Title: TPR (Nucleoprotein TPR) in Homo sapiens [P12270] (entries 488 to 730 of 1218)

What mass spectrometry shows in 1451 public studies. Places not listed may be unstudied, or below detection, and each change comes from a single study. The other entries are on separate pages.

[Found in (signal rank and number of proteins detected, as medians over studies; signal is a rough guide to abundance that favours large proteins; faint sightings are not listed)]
  gastric tumor stroma	no. 460 of 1500 (1 study)
  THP-1 macrophages	no. 820 of 4800 (9 studies, middle half 620 to 920)
  MelJuSo cells	no. 840 of 5000 (2 studies, 470 to 1200)
  CD8+ CAR-T cells	no. 950 of 6400 (1 study)
  organotypic epidermis	no. 970 of 6700 (1 study)
  DU145 cells	no. 940 of 6200 (2 studies, 810 to 1100)
  SK-MEL-147 cells	no. 1100 of 8000 (1 study)
  endometrium	no. 760 of 4000 (1 study)
  NCI-H292 cells	no. 540 of 2000 (1 study)
  nasal epithelium ALI culture	no. 790 of 4300 (1 study)
  myoblasts	no. 620 of 2700 (2 studies, 530 to 720)
  aortic endothelial cells	no. 950 of 6100 (2 studies, 360 to 1500)
  Merkel cell carcinoma xenograft tumor (Homo sapiens with Mus musculus)	no. 1300 of 11000 (1 study)
  SCC-25 cells	no. 690 of 3300 (1 study)
  SW1463 cells	no. 1100 of 8600 (1 study)
  VL-17A cells	no. 960 of 6100 (1 study)
  CHP-212 cells	no. 540 of 1900 (1 study)
  nasal epithelium ALI culture (Homo sapiens with Severe acute respiratory syndrome coronavirus 2)	no. 800 of 4300 (1 study)
  medulla oblongata	no. 660 of 2900 (1 study)
  SK-MEL-239 cells	no. 840 of 4700 (1 study)
  H1975 cells	no. 680 of 3000 (1 study)
  ventricular zone	no. 630 of 2600 (1 study)
  pancreatic tumor	no. 890 of 5100 (4 studies, 460 to 1100)
  umbilical vein endothelial cells	no. 800 of 4100 (6 studies, 280 to 1600)
  lung tumor	no. 860 of 4700 (5 studies, 160 to 3400)
  naive B cells	no. 710 of 3300 (2 studies, 360 to 1100)
  exocrine pancreas parenchyma	no. 620 of 2500 (1 study)
  MDA-MB-436 cells	no. 500 of 1600 (1 study)
  lymphoma cell lines	no. 1200 of 9100 (1 study)
  LP-1 cells	no. 1100 of 8100 (1 study)
  Caki-1 cells	no. 590 of 2200 (3 studies, 500 to 730)
  pancreatic cancer cells	no. 990 of 6300 (3 studies, 61 to 1400)
  SUIT-2 cells	no. 600 of 2300 (2 studies, 490 to 710)
  LUHMES cells	no. 860 of 4700 (2 studies, 460 to 1300)
  mesenchymal stem cells	no. 880 of 4800 (4 studies, 100 to 1700)
  HPDE cells	no. 640 of 2500 (1 study)
  stem cell-derived cardiomyocyte aggregates	no. 800 of 4000 (1 study)
  OPM-2 cells	no. 1100 of 8100 (1 study)
  epidermal keratinocytes	no. 740 of 3400 (2 studies, 460 to 1000)
  glioblastoma cells	no. 900 of 5000 (6 studies, 48 to 1900)
  intestinal epithelial cell monolayers	no. 950 of 5500 (1 study)
  pelvis bone marrow	no. 950 of 5500 (1 study)
  HEK293 Flp-In cells	no. 1200 of 8400 (1 study)
  EA.hy926 cells	no. 1100 of 7900 (2 studies, 940 to 1300)
  H1688 cells	no. 600 of 2200 (1 study)
  neutrophils	no. 710 of 3100 (4 studies, 94 to 1500)
  HK-2 cells	no. 880 of 4600 (2 studies, 730 to 1000)
  Caki-2 cells	no. 740 of 3300 (1 study)
  T47D cells	no. 840 of 4300 (8 studies, middle half 110 to 1100)
  BT12 cells	no. 630 of 2400 (1 study)
  cholangiocytes	no. 1100 of 7500 (1 study)
  JHOC-5 cells	no. 1100 of 6900 (2 studies, 800 to 1400)
  skull bone marrow	no. 860 of 4300 (1 study)
  epithelial cells	no. 700 of 2900 (1 study)
  Hs 766T cells	no. 650 of 2400 (2 studies, 620 to 680)
  Huh1 cells	no. 1000 of 5900 (2 studies, 100 to 1900)
  kidney organoids	no. 820 of 3800 (2 studies, 600 to 1000)
  NCI-H23 cells	no. 990 of 5400 (2 studies, 930 to 1000)
  medulloblastoma tumor	no. 1200 of 8300 (1 study)
  endothelial colony forming cells	no. 1200 of 8300 (1 study)
  OMM2.5 cells	no. 790 of 3400 (1 study)
  colon mucosa	no. 830 of 3700 (4 studies, 510 to 1000)
  RCC4 cells	no. 1100 of 6300 (1 study)
  HCT-15 cells	no. 1000 of 5900 (2 studies, 180 to 1900)
  HEL cells	no. 1000 of 5500 (1 study)
  gingival fibroblasts (Homo sapiens with Human alphaherpesvirus 1)	no. 990 of 5200 (1 study)
  OVCAR-8 cells	no. 1100 of 6000 (3 studies, 69 to 1200)
  SNU-387 cells	no. 1100 of 6300 (2 studies, 730 to 1500)
  iPSC-derived cardiomyocytes	no. 940 of 4600 (8 studies, middle half 700 to 1300)
  HT-1080 cells	no. 990 of 5000 (5 studies, 86 to 2200)
  KM12SM cells	no. 1100 of 6700 (1 study)
  inner foreskin	no. 340 of 580 (1 study)
  colon submucosa/wall	no. 770 of 3000 (1 study)
  CD8+ T cells	no. 680 of 2400 (4 studies, 330 to 1100)
  prostate cancer organoids	no. 1200 of 7100 (1 study)
  lung airway cells	no. 540 of 1500 (1 study)
  prostate tumor xenograft	no. 550 of 1500 (1 study)
  bone marrow	no. 880 of 3800 (2 studies, 570 to 1200)
  mobilized peripheral blood CD34+ cells	no. 1300 of 8300 (1 study)
  A431 cells	no. 1100 of 6200 (4 studies, 810 to 1500)
  HD-MB03 cells	no. 940 of 4300 (2 studies, 690 to 1200)
  BT40 cells	no. 980 of 4600 (1 study)
  pelvis	no. 1100 of 5400 (1 study)
  786-O cells	no. 630 of 1900 (2 studies, 550 to 700)
  C3A cells	no. 850 of 3400 (1 study)
  skin fibroblasts	no. 920 of 4100 (9 studies, middle half 680 to 1400)
  brain organoids (Homo sapiens with Oropouche virus)	no. 1000 of 5200 (1 study)
  vertebra bone marrow	no. 1100 of 5400 (1 study)
  lung microvascular endothelial cells	no. 990 of 4600 (1 study)
  inner annulus fibrosus	no. 460 of 970 (1 study)
  gingival epithelial cells	no. 500 of 1100 (1 study)
  outer foreskin	no. 360 of 600 (1 study)
  NCI-H1650 cells	no. 860 of 3300 (1 study)
  lymph node perfusate	no. 570 of 1500 (1 study)
  right ventricle myocardium	no. 760 of 2600 (1 study)
  KM12C cells	no. 1200 of 6800 (1 study)
  Huh7 xenograft tumor (Homo sapiens with Mus musculus)	no. 990 of 4400 (1 study)
  SK-MEL-2 cells	no. 1200 of 6600 (1 study)
  breast	no. 760 of 2600 (5 studies, 210 to 1100)
  HT-29 cells	no. 1300 of 7100 (6 studies, 34 to 1900)
  coronary artery endothelial cells	no. 940 of 3900 (4 studies, 60 to 1200)
  SCC13 cells	no. 990 of 4400 (1 study)
  LS174T cells	no. 1000 of 4700 (2 studies, 390 to 1700)
  glioblastoma tumor	no. 840 of 3100 (1 study)
  teratoma	no. 880 of 3400 (1 study)
  KGN cells	no. 970 of 4100 (3 studies, 460 to 1700)
  U-87 MG cells	no. 1100 of 5200 (4 studies, 410 to 1300)
  lung	no. 860 of 3200 (10 studies, middle half 600 to 1200)
  leukemic stem/progenitor cells	no. 1300 of 7800 (1 study)
  chronic lymphocytic leukemia cells	no. 950 of 3800 (3 studies, 530 to 1300)
  epithelium overlying fibroblastic foci	no. 770 of 2500 (1 study)
  H441 cells	no. 1300 of 7600 (3 studies, 440 to 1700)
  A375R cells	no. 1200 of 5600 (1 study)
  colon organoids	no. 890 of 3300 (3 studies, 200 to 1100)
  cortical plate	no. 790 of 2600 (1 study)
  OE33 cells	no. 1000 of 4600 (2 studies, 520 to 1600)
  143B cells	no. 1000 of 4500 (1 study)
  AGS cells	no. 1100 of 5300 (3 studies, 720 to 1200)
  differentiated SH-SY5Y cells	no. 580 of 1300 (1 study)
  dermal fibroblasts	no. 1200 of 5700 (9 studies, middle half 910 to 1600)
  SK-HEP-1 cells	no. 960 of 3600 (1 study)
  transplanted colon organoids	no. 1100 of 4700 (1 study)
  bone marrow mesenchymal stromal cells	no. 1100 of 4800 (2 studies, 820 to 1400)
  paraganglioma	no. 950 of 3500 (1 study)
  prostate	no. 1100 of 4700 (2 studies, 990 to 1200)
  brain endothelial cells	no. 1500 of 8500 (1 study)
  H1299 cells	no. 1400 of 7300 (3 studies, 1200 to 3000)
  head and neck squamous cell carcinoma tumor	no. 1600 of 9200 (1 study)
  cerebellum	no. 990 of 3700 (4 studies, 690 to 2100)
  CA1 region of hippocampus	no. 1200 of 5300 (1 study)
  H226 cells	no. 920 of 3100 (1 study)
  CFPAC-1 cells	no. 770 of 2200 (2 studies, 660 to 880)
  skin	no. 970 of 3400 (10 studies, middle half 620 to 1700)
  HFF cells infected with parasites (Toxoplasma gondii with Homo sapiens)	no. 1000 of 4000 (1 study)
  pheochromocytoma cells	no. 1000 of 3600 (1 study)
  A549-ACE2 cells (Homo sapiens with Severe acute respiratory syndrome-related coronavirus)	no. 1300 of 5700 (1 study)
  adipose-derived stem cells	no. 930 of 3100 (1 study)
  pancreatic ductal adenocarcinoma cells	no. 640 of 1400 (1 study)
  foreskin fibroblasts	no. 920 of 3000 (3 studies, 67 to 1500)
  blood neutrophils	no. 940 of 3100 (9 studies, middle half 860 to 1400)
  esophagus	no. 980 of 3400 (5 studies, 320 to 1400)
  iPSC-derived midbrain progenitor cells	no. 1400 of 6700 (1 study)
  MNT-1 cells	no. 1300 of 5800 (2 studies, 350 to 2200)
  CaOV3 cells	no. 1200 of 5000 (1 study)
  ileum	no. 1000 of 3500 (1 study)
  BE(2)-C cells	no. 1300 of 5400 (2 studies, 1200 to 1300)
  dentate gyrus	no. 1200 of 4900 (1 study)
  perirhinal cortex	no. 1200 of 4900 (1 study)
  SK-N-BE(2)-C cells	no. 1200 of 4700 (1 study)
  QBI-293 cells	no. 1400 of 7000 (1 study)
  Tig120 fibroblasts	no. 1000 of 3500 (1 study)
  skull	no. 1100 of 4200 (2 studies, 860 to 1400)
  monocyte-derived macrophages	no. 1200 of 5000 (8 studies, middle half 1100 to 1700)
  3D bone model	no. 1000 of 3300 (1 study)
  iPSC-derived cardiomyocyte differentiation culture	no. 1200 of 4400 (1 study)
  left atrium	no. 1300 of 5300 (1 study)
  breast tumor	no. 1100 of 3700 (8 studies, middle half 750 to 1400)
  induced hepatocytes	no. 1400 of 5900 (1 study)
  SCC61 cells	no. 1000 of 3300 (1 study)
  hTERT-BJ-5ta fibroblasts	no. 860 of 2300 (1 study)
  brown adipocytes	no. 990 of 3100 (1 study)
  thyroid gland	no. 1200 of 4100 (2 studies, 750 to 1600)
  lung endothelial cells	no. 1700 of 8500 (1 study)
  colorectal tumor	no. 1100 of 4000 (5 studies, 770 to 1900)
  HepaRG cells	no. 860 of 2300 (2 studies, 730 to 1000)
  diffuse intrinsic pontine glioma cells	no. 1000 of 3300 (1 study)
  kidney endothelial cells	no. 1700 of 8500 (1 study)
  ovary	no. 1100 of 3600 (2 studies, 950 to 1200)
  UMRC-2 cells	no. 890 of 2400 (1 study)
  PANC-1 and stellate cell co-culture	no. 860 of 2200 (1 study)
  patient-derived tumoroids	no. 1500 of 6600 (1 study)
  iPSC-derived astrocytes	no. 1500 of 6800 (4 studies, 210 to 2100)
  LX-2 cells	no. 1600 of 7300 (2 studies, 1300 to 1800)
  intrahepatic cholangiocarcinoma cell lines	no. 960 of 2700 (1 study)
  monocytes	no. 1000 of 2900 (4 studies, 360 to 1800)
  liver endothelial cells	no. 1700 of 8400 (1 study)
  LGG275 astrocytoma cells	no. 1400 of 5300 (1 study)
  occipital cortex	no. 1200 of 3800 (1 study)
  embryo	no. 650 of 1200 (1 study)
  B cells	no. 1000 of 2900 (3 studies, 35 to 1500)
  amniotic fluid cells	no. 990 of 2700 (1 study)
  NCI-H2030 cells	no. 1400 of 5600 (2 studies)
  urinary bladder	no. 1300 of 4600 (1 study)
  dorsolateral prefrontal cortex	no. 1000 of 2800 (1 study)
  colorectal adenoma	no. 1400 of 5200 (2 studies, 900 to 1800)
  OSU-CLL cells	no. 550 of 840 (1 study)
  Purkinje cells	no. 1100 of 3400 (1 study)
  keratinocytes	no. 1200 of 4100 (6 studies, 360 to 2300)
  cardiac endothelial cells	no. 1800 of 8400 (1 study)
  coronary artery smooth muscle cells	no. 1200 of 3600 (2 studies)
  C1R cells	no. 920 of 2200 (1 study)
  blood outgrowth endothelial cells	no. 1800 of 8300 (1 study)
  tonsil	no. 1400 of 5000 (1 study)
  HFF-1 cells	no. 1400 of 4700 (4 studies, 340 to 2300)
  intracellular in epithelial cells (Pseudomonas aeruginosa with Homo sapiens)	no. 1300 of 4200 (1 study)
  cortical neurons	no. 930 of 2200 (1 study)
  alveolar type 2 epithelial cells	no. 1000 of 2600 (1 study)
  placenta	no. 920 of 2100 (2 studies, 890 to 940)
  exocrine pancreas	no. 1500 of 5800 (2 studies, 1200 to 1900)
  thyroid	no. 920 of 2100 (2 studies, 550 to 1300)
  skin dermal-epidermal junction	no. 620 of 920 (1 study)
  iPSC-derived microglia	no. 1600 of 6500 (3 studies, 190 to 1700)
  soleus muscle	no. 1400 of 4700 (2 studies, 670 to 2100)
  BEAS-2B cells	no. 1000 of 2500 (3 studies, 640 to 1100)
  HMEC-1 cells	no. 1200 of 3300 (1 study)
  bile duct	no. 1400 of 4600 (1 study)
  CD4+ CAR-T cells	no. 1500 of 5100 (1 study)
  BJ fibroblasts	no. 1000 of 2500 (1 study)
  iPSC-derived neurons	no. 1700 of 6800 (6 studies, 510 to 3800)
  skeletal muscle organoids	no. 630 of 920 (1 study)
  pancreatic ductal adenocarcinoma xenograft (Homo sapiens with Mus musculus)	no. 1100 of 2800 (1 study)
  aortic smooth muscle cells	no. 1500 of 5300 (1 study)
  CD8+ T cell clones	no. 1100 of 2800 (1 study)
  SNU-475 cells	no. 680 of 1000 (1 study)
  trigeminal ganglion	no. 1000 of 2300 (1 study)
  IMR-32 cells	no. 1200 of 3200 (1 study)
  MUTZ-3 cells	no. 1400 of 4200 (1 study)
  melanoma tumor	no. 1100 of 2700 (1 study)
  sonicate fluid	no. 1100 of 2700 (1 study)
  heart	no. 1300 of 3600 (2 studies, 490 to 2100)
  ReN-derived astrocytes	no. 1000 of 2300 (1 study)
  iPSC-derived macrophages	no. 1500 of 4500 (4 studies, 900 to 2400)
  epidermis	no. 1000 of 2300 (3 studies, 120 to 1300)
  oral squamous cell carcinoma	no. 1500 of 4600 (1 study)
  PC-3 and PC-3M cells	no. 1100 of 2600 (1 study)
  frontal lobe	no. 1200 of 3000 (1 study)
  kidney	no. 1300 of 3600 (6 studies, 360 to 2300)
  macrophages	no. 1300 of 3600 (2 studies, 580 to 2100)
  hippocampus	no. 1400 of 4200 (3 studies, 1300 to 2200)
  sputum	no. 1000 of 2000 (1 study)
  adrenal medulla	no. 1100 of 2400 (1 study)
  iPSC-derived dopaminergic neurons	no. 2100 of 8800 (1 study)
  blastocyst	no. 1700 of 5800 (1 study)
  endometrial organoids	no. 730 of 1100 (1 study)
  brain	no. 1600 of 4900 (4 studies, 1100 to 1800)
  cardiac fibroblasts	no. 1300 of 3200 (2 studies, 810 to 1800)
  maternal-fetal contact region	no. 790 of 1200 (1 study)
  glomerulus	no. 1200 of 2900 (2 studies, 1100 to 1300)
  WI-38 cells	no. 1100 of 2500 (1 study)
  interventricular septum	no. 1700 of 5400 (1 study)
  monocyte-derived dendritic cells	no. 1100 of 2100 (1 study)
  cerebellar cortex	no. 880 of 1500 (1 study)
  adrenal gland	no. 1800 of 6300 (3 studies, 1500 to 2400)